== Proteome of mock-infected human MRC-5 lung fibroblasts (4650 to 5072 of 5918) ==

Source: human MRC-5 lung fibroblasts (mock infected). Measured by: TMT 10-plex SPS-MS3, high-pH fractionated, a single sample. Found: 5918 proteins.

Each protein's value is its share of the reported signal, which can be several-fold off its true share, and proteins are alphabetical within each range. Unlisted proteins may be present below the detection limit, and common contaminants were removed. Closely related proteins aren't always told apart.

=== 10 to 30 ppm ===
ATP-binding cassette sub-family A member 13 (ABCA13); sn-1-specific diacylglycerol lipase ABHD11 (ABHD11); Alpha/beta hydrolase domain-containing protein 17B (ABHD17B); (Lyso)-N-acylphosphatidylethanolamine lipase (ABHD4); Short-chain specific acyl-CoA dehydrogenase, mitochondrial (ACADS); A disintegrin and metalloproteinase with thrombospondin motifs 5 (ADAMTS5); Arf-GAP domain and FG repeat-containing protein 2 (AGFG2); Protein argonaute-3 (AGO3); Type-1 angiotensin II receptor-associated protein (AGTRAP); Ferroptosis suppressor protein 1 (AIFM2); Adenylate kinase 4, mitochondrial (AK4); Alpha-ketoglutarate-dependent dioxygenase alkB homolog 4 (ALKBH4); Probable RNA/DNA demethylase ALKBH6 (ALKBH6); Homeobox protein aristaless-like 4 (ALX4); Archaemetzincin-2 (AMZ2); Serine/threonine-protein phosphatase 6 regulatory ankyrin repeat subunit C (ANKRD52).
AP-4 complex subunit sigma-1 (AP4S1); Amyloid-beta A4 precursor protein-binding family A member 2 (APBA2); Adenomatous polyposis coli protein (APC); Amyloid protein-binding protein 2 (APPBP2); Aprataxin (APTX); Cotranscriptional regulator ARB2A (ARB2A); Rho GTPase-activating protein 24 (ARHGAP24); Rho GTPase-activating protein 31 (ARHGAP31); AT-rich interactive domain-containing protein 2 (ARID2); ADP-ribosylation factor-like protein 15 (ARL15); ADP-ribosylation factor-like protein 2 (ARL2); Ankyrin repeat and SOCS box protein 6 (ASB6); Autophagy-related protein 13 (ATG13); ATP synthase mitochondrial F1 complex assembly factor 2 (ATPAF2); Ataxin-7-like protein 1 (ATXN7L1); 5-azacytidine-induced protein 2 (AZI2).
Beta-1,3-glucosyltransferase (B3GLCT); Beta-1,4-galactosyltransferase 4 (B4GALT4); Beta-1,4-galactosyltransferase 7 (B4GALT7); Beta-1,4-glucuronyltransferase 1 (B4GAT1); BAG family molecular chaperone regulator 1 (BAG1); BET1 homolog (BET1); BET1-like protein (BET1L); Biogenesis of lysosome-related organelles complex 1 subunit 1 (BLOC1S1); Biorientation of chromosomes in cell division protein 1 (BOD1); BLOC-1-related complex subunit 6 (BORCS6); Integrator complex assembly factor BRAT1 (BRAT1); Bromodomain-containing protein 3 (BRD3); Bromodomain and WD repeat-containing protein 1 (BRWD1); Uncharacterized protein C11orf98 (C11orf98); UPF0235 protein C15orf40 (C15orf40); Uncharacterized protein C16orf96 (C16orf96).
Protein C1orf43 (C1orf43); C2 domain-containing protein 2 (C2CD2); Carbonic anhydrase 13 (CA13); Calcium-binding protein 7 (CABP7); F-actin-uncapping protein LRRC16A (CARMIL1); Cytosolic arginine sensor for mTORC1 subunit 2 (CASTOR2); Collagen and calcium-binding EGF domain-containing protein 1 (CCBE1); Coiled-coil domain-containing protein 186 (CCDC186); Coiled-coil domain-containing protein 38 (CCDC38); Coiled-coil domain-containing protein 68 (CCDC68); Coiled-coil domain-containing protein 71L (CCDC71L); Cyclin-dependent kinase 1 (CDK1); Cyclin-dependent kinase inhibitor 2A (CDKN2A); CDKN2AIP N-terminal-like protein (CDKN2AIPNL); CCAAT/enhancer-binding protein beta (CEBPB); Centromere-associated protein E (CENPE).
Centrosomal protein of 55 kDa (CEP55); Cilia- and flagella-associated protein 36 (CFAP36); Chromodomain-helicase-DNA-binding protein 8 (CHD8); Carbohydrate sulfotransferase 14 (CHST14); Cytoskeleton-associated protein 2 (CKAP2); Cx9C motif-containing protein 4 (CMC4); Collagen alpha-1(XV) chain (COL15A1); Collagen alpha-1(II) chain (COL2A1); COMM domain-containing protein 7 (COMMD7); Ubiquinone biosynthesis monooxygenase COQ6, mitochondrial (COQ6); Ubiquinone biosynthesis protein COQ9, mitochondrial (COQ9); Copine-2 (CPNE2); Carboxypeptidase Z (CPZ); Cyclic AMP-responsive element-binding protein 1 (CREB1); CST complex subunit CTC1 (CTC1); Catenin alpha-3 (CTNNA3).
Spliceosome-associated protein CWC27 homolog (CWC27); CWF19-like protein 1 (CWF19L1); Plasma membrane ascorbate-dependent reductase CYBRD1 (CYBRD1); Serine/threonine-protein kinase DCLK2 (DCLK2); DCN1-like protein 2 (DCUN1D2); DCN1-like protein 4 (DCUN1D4); Probable ATP-dependent RNA helicase DDX10 (DDX10); Differentially expressed in FDCP 8 homolog (DEF8); Diacylglycerol kinase theta (DGKQ); Deoxyguanosine kinase, mitochondrial (DGUOK); Short-chain dehydrogenase/reductase 3 (DHRS3); Myotonin-protein kinase (DMPK); Dynein axonemal assembly factor 10 (DNAAF10); Dynein axonemal assembly factor 9 (DNAAF9); DnaJ homolog subfamily B member 9 (DNAJB9); DnaJ homolog subfamily C member 17 (DNAJC17).
DnaJ homolog subfamily C member 25 (DNAJC25); 2-(3-amino-3-carboxypropyl)histidine synthase subunit 1 (DPH1); Dystonin (DST); Dual oxidase 1 (DUOX1); tRNA-dihydrouridine(20) synthase [NAD(P)+]-like (DUS2); Segment polarity protein dishevelled homolog DVL-1 (DVL1); Dymeclin (DYM); Cytoplasmic dynein 2 light intermediate chain 1 (DYNC2LI1); Eukaryotic translation initiation factor 1A, Y-chromosomal (EIF1AY); Eukaryotic translation initiation factor 4E-binding protein 2 (EIF4EBP2); ETS-related transcription factor Elf-1 (ELF1); ER membrane protein complex subunit 6 (EMC6); Cytosolic endo-beta-N-acetylglucosaminidase (ENGASE); Ephrin type-B receptor 4 (EPHB4); DNA repair endonuclease XPF (ERCC4); Ergosterol biosynthetic protein 28 homolog (ERG28).
ESF1 homolog (ESF1); Limbin (EVC2); Ena/VASP-like protein (EVL); Exosome complex component CSL4 (EXOSC1); Exosome complex component RRP40 (EXOSC3); Exosome complex component RRP46 (EXOSC5); Protein FAM168A (FAM168A); Protein FAM89A (FAM89A); Leucine repeat adapter protein 25 (FAM89B); Protein FAM8A1 (FAM8A1); Phenylalanine--tRNA ligase, mitochondrial (FARS2); Protocadherin Fat 3 (FAT3); F-box only protein 2 (FBXO2); F-box only protein 4 (FBXO4); F-box/WD repeat-containing protein 5 (FBXW5); Fermitin family homolog 1 (FERMT1).
FYVE, RhoGEF and PH domain-containing protein 1 (FGD1); Acyl-coenzyme A diphosphatase FITM2 (FITM2); FK506-binding protein-like (FKBPL); Formin-binding protein 4 (FNBP4); Folliculin-interacting protein 1 (FNIP1); Forkhead box protein O3 (FOXO3); Glutamyl-tRNA(Gln) amidotransferase subunit B, mitochondrial (GATB); Ganglioside-induced differentiation-associated protein 2 (GDAP2); Growth/differentiation factor 15 (GDF15); Ribosome-releasing factor 2, mitochondrial (GFM2); GRB10-interacting GYF protein 1 (GIGYF1); Gap junction alpha-1 protein (GJA1); mRNA export factor GLE1 (GLE1); Protein GPR108 (GPR108); Golgi pH regulator A (GPR89A); GRAM domain-containing protein 2B (GRAMD2B).
General transcription factor IIE subunit 1 (GTF2E1); General transcription factor IIH subunit 1 (GTF2H1); General transcription factor 3C polypeptide 5 (GTF3C5); Histone H1.1 (H1-1); Histone H2B type 1-M (H2BC14); Factor VII-activating protease (HABP2); E3 ubiquitin-protein ligase HACE1 (HACE1); Guanosine-3',5'-bis(diphosphate) 3'-pyrophosphohydrolase MESH1 (HDDC3); Protein HGH1 homolog (HGH1); 3-keto-steroid reductase/17-beta-hydroxysteroid dehydrogenase 7 (HSD17B7); Iron-sulfur cluster assembly factor IBA57, mitochondrial (IBA57); Isopentenyl-diphosphate delta-isomerase 2 (IDI2); Antiviral innate immune response effector IFIT1 (IFIT1); Intraflagellar transport protein 140 homolog (IFT140); Intraflagellar transport protein 22 homolog (IFT22); Insulin-like growth factor 1 receptor (IGF1R).
Integrator complex subunit 12 (INTS12); Protein JTB (JTB); Katanin p80 WD40 repeat-containing subunit B1 (KATNB1); BTB/POZ domain-containing protein KCTD16 (KCTD16); BTB/POZ domain-containing protein KCTD9 (KCTD9); Sickle tail protein homolog (KIAA1217); Kinesin-like protein KIF11 (KIF11); Kinesin-like protein KIF16B (KIF16B); Kinesin-like protein KIF23 (KIF23); Kinetochore-associated protein 1 (KNTC1); Leukocyte receptor cluster member 8 (LENG8); Phospholysine phosphohistidine inorganic pyrophosphate phosphatase (LHPP); LIX1-like protein (LIX1L); Lysophosphatidylcholine acyltransferase 2 (LPCAT2); Phosphatidate phosphatase LPIN2 (LPIN2); Leupaxin (LPXN).
Low-density lipoprotein receptor-related protein 10 (LRP10); U6 snRNA-associated Sm-like protein LSm7 (LSM7); Lumican (LUM); LysM and putative peptidoglycan-binding domain-containing protein 3 (LYSMD3); Leucine-zipper-like transcriptional regulator 1 (LZTR1); Mitogen-activated protein kinase kinase kinase 5 (MAP3K5); Mitogen-activated protein kinase kinase kinase 6 (MAP3K6); Microtubule-associated protein 4 (MAP4); Matrilin-2 (MATN2); Methyl-CpG-binding domain protein 3 (MBD3); Acyl-coenzyme A thioesterase MBLAC2 (MBLAC2); Calcium uniporter regulatory subunit MCUb, mitochondrial (MCUB); Multiple epidermal growth factor-like domains protein 9 (MEGF9); Mesoderm-specific transcript homolog protein (MEST); N(6)-adenosine-methyltransferase non-catalytic subunit METTL14 (METTL14); Molybdate-anion transporter (MFSD5).
Alpha-1,3-mannosyl-glycoprotein 4-beta-N-acetylglucosaminyltransferase B (MGAT4B); Myeloid leukemia factor 2 (MLF2); Protein ENL (MLLT1); Methylmalonic aciduria type A protein, mitochondrial (MMAA); Interstitial collagenase (MMP1); DNA-3-methyladenine glycosylase (MPG); M-phase phosphoprotein 6 (MPHOSPH6); Myosin phosphatase Rho-interacting protein (MPRIP); Ras-related protein M-Ras (MRAS); rRNA methyltransferase 1, mitochondrial (MRM1); Large ribosomal subunit protein bL35m (MRPL35); Large ribosomal subunit protein mL50 (MRPL50); Small ribosomal subunit protein bS1m (MRPS28); DNA mismatch repair protein Msh3 (MSH3); ATP synthase F(0) complex subunit 8 (MT-ATP8); Mitochondrial ribosome-associated GTPase 1 (MTG1).
Mitochondrial ubiquitin ligase activator of NFKB 1 (MUL1); Unconventional myosin-Vc (MYO5C); Nicotinate phosphoribosyltransferase (NAPRT); Neurobeachin (NBEA); Nibrin (NBN); Protein NCBP2AS2 (NCBP2AS2); NADH dehydrogenase [ubiquinone] 1 subunit C1, mitochondrial (NDUFC1); Serine/threonine-protein kinase Nek3 (NEK3); Nuclear factor of activated T-cells, cytoplasmic 4 (NFATC4); Nuclear transcription factor Y subunit gamma (NFYC); Neuroguidin (NGDN); Nipped-B-like protein (NIPBL); NACHT, LRR and PYD domains-containing protein 1 (NLRP1); Nucleoside diphosphate kinase 3 (NME3); Nucleolar protein 10 (NOL10); Nucleolar protein 3 (NOL3).
U3 small nucleolar RNA-associated protein NOL7 (NOL7); Nucleolar protein 8 (NOL8); Nucleolar MIF4G domain-containing protein 1 (NOM1); BOS complex subunit NOMO2 (NOMO2); Neurogenic locus notch homolog protein 1 (NOTCH1); Probable aminopeptidase NPEPL1 (NPEPL1); Nuclear receptor-interacting protein 1 (NRIP1); 28S rRNA (cytosine-C(5))-methyltransferase (NSUN5); Netrin-4 (NTN4); NudC domain-containing protein 2 (NUDCD2); Tudor-interacting repair regulator protein (NUDT16L1); OCIA domain-containing protein 2 (OCIAD2); 2-oxoglutarate and iron-dependent oxygenase domain-containing protein 2 (OGFOD2); 2-oxoglutarate and iron-dependent oxygenase domain-containing protein 3 (OGFOD3); Protein OSCP1 (OSCP1); ATPase PAAT (PAAT).
Inactive serine protease PAMR1 (PAMR1); Pappalysin-1 (PAPPA); Lymphokine-activated killer T-cell-originated protein kinase (PBK); All trans-polyprenyl-diphosphate synthase PDSS2 (PDSS2); PDZ domain-containing protein 8 (PDZD8); Protein PET100 homolog, mitochondrial (PET100); GPI-N-acetylgalactosamine transferase PGAP4 (PGAP4); Lysine-specific demethylase PHF2 (PHF2); Pleckstrin homology-like domain family A member 2 (PHLDA2); PHD and RING finger domain-containing protein 1 (PHRF1); GPI ethanolamine phosphate transferase 2, catalytic subunit (PIGG); Phosphatidylinositol 4-phosphate 5-kinase type-1 gamma (PIP5K1C); Phosphatidylserine decarboxylase proenzyme, mitochondrial (PISD); Piwi-like protein 1 (PIWIL1); Pleckstrin homology domain-containing family A member 4 (PLEKHA4); Pleckstrin homology domain-containing family H member 2 (PLEKHH2).
DNA-directed RNA polymerases I, II, and III subunit RPABC2 (POLR2F); Protein O-linked-mannose beta-1,2-N-acetylglucosaminyltransferase 1 (POMGNT1); Phosphopantothenoylcysteine decarboxylase (PPCDC); E3 ubiquitin-protein ligase PPP1R11 (PPP1R11); Serine/threonine-protein phosphatase 2B catalytic subunit gamma isoform (PPP3CC); Paired mesoderm homeobox protein 1 (PRRX1); Peroxiredoxin-like 2A (PRXL2A); Proteasome subunit beta type-10 (PSMB10); Proteasome assembly chaperone 4 (PSMG4); Polypyrimidine tract-binding protein 3 (PTBP3); Phosphatidylserine synthase 2 (PTDSS2); Tyrosine-protein phosphatase non-receptor type 18 (PTPN18); Tyrosine-protein phosphatase non-receptor type 21 (PTPN21); Pentraxin-related protein PTX3 (PTX3); Glycogen phosphorylase, muscle form (PYGM); Queuine tRNA-ribosyltransferase accessory subunit 2 (QTRT2).
Coiled-coil domain-containing protein R3HCC1L (R3HCC1L); Ras-related protein Rab-30 (RAB30); Ras-related protein Rab-31 (RAB31); Ras-related protein Rab-3A (RAB3A); Ras-related protein Rab-6C (RAB6C); Ras-related protein Rab-7b (RAB7B); Prenylated Rab acceptor protein 1 (RABAC1); Guanine nucleotide exchange factor MSS4 (RABIF); Retinoic acid-induced protein 1 (RAI1); Ras-related protein Rap-2c (RAP2C); Ras association domain-containing protein 3 (RASSF3); RNA-binding protein 33 (RBM33); E3 ubiquitin-protein ligase RBX1 (RBX1); RCC1-like G exchanging factor-like protein (RCC1L); REST corepressor 1 (RCOR1); RELT-like protein 1 (RELL1).
DNA-binding protein REPIN1 (REPIN1); Raftlin-2 (RFTN2); Regulator of cell cycle RGCC (RGCC); Ral guanine nucleotide dissociation stimulator-like 2 (RGL2); Regulator of MON1-CCZ1 complex (RMC1); E3 ubiquitin-protein ligase RNF113A (RNF113A); E3 ubiquitin-protein ligase RNF149 (RNF149); E3 ubiquitin-protein ligase RNF167 (RNF167); RING finger protein 175 (RNF175); RING-box protein 2 (RNF7); RNA-binding protein with serine-rich domain 1 (RNPS1); Pseudouridylate synthase RPUSD2 (RPUSD2); RING finger and SPRY domain-containing protein 1 (RSPRY1); Reticulon-2 (RTN2); RWD domain-containing protein 3 (RWDD3); Ryanodine receptor 1 (RYR1).
Syndecan-1 (SDC1); Epimerase family protein SDR39U1 (SDR39U1); Signal peptidase complex catalytic subunit SEC11C (SEC11C); Selenoprotein K (SELENOK); Selenoprotein N (SELENON); Selenide, water dikinase 2 (SEPHS2); Serpin B9 (SERPINB9); Histone-lysine N-methyltransferase SETD2 (SETD2); Splicing factor, suppressor of white-apricot homolog (SFSWAP); Vesicle transport protein SFT2C (SFT2D3); SH3 domain-binding protein 2 (SH3BP2); SHC SH2 domain-binding protein 1 (SHCBP1); Sigma non-opioid intracellular receptor 1 (SIGMAR1); NAD-dependent protein deacetylase sirtuin-3, mitochondrial (SIRT3); Homeobox protein SIX4 (SIX4); Solute carrier family 12 member 9 (SLC12A9).
Monocarboxylate transporter 8 (SLC16A2); Monocarboxylate transporter 2 (SLC16A7); Organic anion transporter 7 (SLC22A9); Peroxisomal membrane protein PMP34 (SLC25A17); Mitochondrial adenyl nucleotide antiporter SLC25A25 (SLC25A25); Solute carrier family 26 member 6 (SLC26A6); Proton-coupled zinc antiporter SLC30A5 (SLC30A5); High affinity copper uptake protein 1 (SLC31A1); Zinc transporter ZIP13 (SLC39A13); Solute carrier family 41 member 3 (SLC41A3); Sodium/myo-inositol cotransporter (SLC5A3); Sodium-dependent multivitamin transporter (SLC5A6); Mothers against decapentaplegic homolog 2 (SMAD2); SWI/SNF-related matrix-associated actin-dependent regulator of chromatin subfamily D member 3 (SMARCD3); Nonsense-mediated mRNA decay factor SMG5 (SMG5); Beta-synuclein (SNCB).
Sorting nexin-13 (SNX13); Transcription factor Sp1 (SP1); Maspardin (SPG21); Spindlin-1 (SPIN1); 28S rRNA (uridine-N(3))-methyltransferase (SPOUT1); Spectrin beta chain, erythrocytic (SPTB); Spectrin beta chain, non-erythrocytic 2 (SPTBN2); S1 RNA-binding domain-containing protein 1 (SRBD1); Polyprenal reductase (SRD5A3); Serum response factor-binding protein 1 (SRFBP1); STING ER exit protein (STEEP1); Serine/threonine-protein kinase 17B (STK17B); Short transmembrane mitochondrial protein 1 (STMP1); Suppressor of fused homolog (SUFU); Nesprin-3 (SYNE3); KICSTOR complex protein SZT2 (SZT2).
TBC1 domain family member 20 (TBC1D20); TBC1 domain family member 22A (TBC1D22A); Transcription elongation factor A protein-like 9 (TCEAL9); Transcriptional enhancer factor TEF-1 (TEAD1); Telomeric repeat-binding factor 2-interacting protein 1 (TERF2IP); TGF-beta receptor type-1 (TGFBR1); Protein THEM6 (THEM6); Mitochondrial import inner membrane translocase subunit Tim29 (TIMM29); Thymidine kinase 2, mitochondrial (TK2); Serine/threonine-protein kinase tousled-like 2 (TLK2); Transmembrane protein 11, mitochondrial (TMEM11); BOS complex subunit TMEM147 (TMEM147); Protein kish-B (TMEM167B); Transmembrane protein 181 (TMEM181); Transmembrane protein 209 (TMEM209); Transmembrane protein 41A (TMEM41A).
Transmembrane protein 50A (TMEM50A); Transmembrane protein 59 (TMEM59); Transmembrane protein 70, mitochondrial (TMEM70); Tumor necrosis factor receptor superfamily member 1A (TNFRSF1A); Tumor protein p63-regulated gene 1-like protein (TPRG1L); Transformer-2 protein homolog alpha (TRA2A); TNF receptor-associated factor 2 (TRAF2); TNF receptor-associated factor 3 (TRAF3); Zinc finger protein RFP (TRIM27); E3 ubiquitin-protein ligase TRIM68 (TRIM68); tRNA (guanine(26)-N(2))-dimethyltransferase (TRMT1); tRNA (guanine(10)-N(2))-methyltransferase TRMT11 (TRMT11); tRNA (adenine(58)-N(1))-methyltransferase non-catalytic subunit TRM6 (TRMT6); TSC22 domain family protein 3 (TSC22D3); Testis-specific Y-encoded-like protein 5 (TSPYL5); Pre-rRNA-processing protein TSR2 homolog (TSR2).
Tetratricopeptide repeat protein 21B (TTC21B); E3 ubiquitin-protein ligase TTC3 (TTC3); Tetratricopeptide repeat protein 9C (TTC9C); Gamma-tubulin complex component 4 (TUBGCP4); Gamma-taxilin (TXLNG); Thioredoxin domain-containing protein 15 (TXNDC15); Thymidine phosphorylase (TYMP); Ubiquitin-conjugating enzyme E2 B (UBE2B); Ubiquitin-conjugating enzyme E2 D4 (UBE2D4); Ubiquitin-conjugating enzyme E2 G2 (UBE2G2); Ceramide glucosyltransferase (UGCG); E3 ubiquitin-protein ligase UHRF2 (UHRF2); UBAP1-MVB12-associated (UMA)-domain containing protein 1 (UMAD1); Nucleolar pre-ribosomal-associated protein 1 (URB1); Up-regulator of cell proliferation (URGCP); Ubiquitin carboxyl-terminal hydrolase 22 (USP22).
Ubiquitin carboxyl-terminal hydrolase 9Y (USP9Y); UV radiation resistance-associated gene protein (UVRAG); UDP-glucuronic acid decarboxylase 1 (UXS1); Valine--tRNA ligase, mitochondrial (VARS2); Vascular endothelial growth factor C (VEGFC); Protein virilizer homolog (VIRMA); WW domain-binding protein 4 (WBP4); Integrator complex assembly factor WDR73 (WDR73); WD repeat-containing protein 91 (WDR91); ATPase WRNIP1 (WRNIP1); Xyloside xylosyltransferase 1 (XXYLT1); Xylosyltransferase 2 (XYLT2); Endoribonuclease YbeY (YBEY); Zinc finger TRAF-type-containing protein 1 (ZFTRAF1); Zinc finger CCCH-type with G patch domain-containing protein (ZGPAT); Zinc finger protein 136 (ZNF136).
Zinc finger protein 148 (ZNF148); Zinc finger protein 277 (ZNF277); Zinc finger protein 431 (ZNF431); Zinc finger protein 605 (ZNF605); Zinc finger protein 618 (ZNF618); Zinc finger protein 800 (ZNF800); Zinc finger SWIM domain-containing protein 8 (ZSWIM8).